Protein canopy homolog 3 (cnpy3) in Danio rerio

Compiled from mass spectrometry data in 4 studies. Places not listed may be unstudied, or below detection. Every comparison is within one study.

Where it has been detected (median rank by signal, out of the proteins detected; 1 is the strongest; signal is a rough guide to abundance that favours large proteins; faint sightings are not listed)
  brain; no. 560 of 800 (1 study)
  retina; no. 900 of 1300 (1 study)
  sperm; no. 1800 of 4700 (1 study)
  liver; no. 2100 of 5200 (1 study)